1-acyl-sn-glycerol-3-phosphate acyltransferase, putative (PF3D7_1444300), Plasmodium falciparum

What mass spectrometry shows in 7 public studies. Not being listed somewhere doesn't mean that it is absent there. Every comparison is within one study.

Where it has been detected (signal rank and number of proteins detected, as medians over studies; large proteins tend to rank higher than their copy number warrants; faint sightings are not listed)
* cultured cells	rank 230 of 3800 (2 studies, 190 to 280)
* gametocytes	rank 360 of 4300 (1 study)
* cultured cells (Plasmodium falciparum with Homo sapiens)	rank 410 of 2500 (1 study)
* stage V gametocytes	rank 390 of 2300 (1 study)
* asexual blood stage (Plasmodium falciparum with Homo sapiens)	rank 710 of 5900 (1 study)

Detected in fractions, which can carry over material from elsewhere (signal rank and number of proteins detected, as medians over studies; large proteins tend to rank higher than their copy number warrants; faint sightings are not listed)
* gametocytes, 35-45% sucrose fraction	rank 460 of 1700 (1 study)

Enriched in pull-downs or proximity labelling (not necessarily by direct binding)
* probe pull-downs from saponin-freed Plasmodium falciparum 3D7 blood-stage parasites; probe 1591 pull-down vs DMSO control: quantified only in probe 1591 (n=3)